## Serum metabolites in adults with latent tuberculosis infection compared with healthy controls, negative-mode LC-MS

Latent tuberculosis infection means a person carries Mycobacterium tuberculosis, shown by a positive interferon-gamma release assay, without active disease. Serum from such adults and from assay-negative healthy adults, recruited at pneumology diagnostic centres in Portugal, was extracted with methanol. The extracts were analysed by reversed-phase liquid chromatography with negative-mode electrospray on an Orbitrap mass spectrometer.

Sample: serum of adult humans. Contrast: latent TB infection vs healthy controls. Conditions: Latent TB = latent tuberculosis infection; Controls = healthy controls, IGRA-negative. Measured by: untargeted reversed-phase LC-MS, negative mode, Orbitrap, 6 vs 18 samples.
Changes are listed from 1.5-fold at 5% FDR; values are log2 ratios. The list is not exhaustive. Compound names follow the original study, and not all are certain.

Of 32 compounds compared, 2 were higher and none lower in “Latent TB” than in “Controls”.

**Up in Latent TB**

| compound | log2 ratio | consistent replicates |
| --- | --- | --- |
| Hexanoylglycine | +2.0 | 5/6 |
| Capryloylglycine | +1.6 | 5/6 |

Hexanoylglycine and capryloylglycine are higher. These are glycine conjugates of six- and eight-carbon fatty acids. The latent-infection group is small, so the result should be treated as preliminary.